**Trifunctional enzyme subunit beta, mitochondrial (HADHB), Felis catus**

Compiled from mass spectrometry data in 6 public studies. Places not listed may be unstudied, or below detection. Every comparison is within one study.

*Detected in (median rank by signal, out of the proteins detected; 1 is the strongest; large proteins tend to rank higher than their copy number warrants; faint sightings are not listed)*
  heart | rank 35 of 530 (1 study)
  renal cortex | rank 81 of 2600 (1 study)
  renal medulla | rank 82 of 2400 (1 study)
  oocytes | rank 190 of 3200 (1 study)
  skeletal muscle | rank 150 of 2100 (1 study)
  adipose tissue | rank 89 of 350 (1 study)
  connective tissue | rank 350 of 1800 (1 study)
  brain | rank 460 of 1300 (1 study)

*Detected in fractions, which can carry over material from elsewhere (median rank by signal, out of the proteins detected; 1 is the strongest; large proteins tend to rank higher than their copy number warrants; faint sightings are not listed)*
  kidney, amyloid fibril extract | rank 65 of 390 (1 study)